**Danio rerio EIF-2-alpha kinase activator GCN1 (gcn1)**

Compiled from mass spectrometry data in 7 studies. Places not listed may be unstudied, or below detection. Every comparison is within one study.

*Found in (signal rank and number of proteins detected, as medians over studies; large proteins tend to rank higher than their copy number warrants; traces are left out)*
- gastrointestinal tract; rank 110 of 1700 (1 study)
- sperm; rank 350 of 4700 (1 study)
- liver; rank 640 of 5200 (1 study)
- larva; rank 940 of 6000 (1 study)
- embryo; rank 1100 of 4600 (2 studies, 540 to 1700)
- ventricle; rank 1200 of 5000 (1 study)
- atrium; rank 1200 of 5300 (1 study)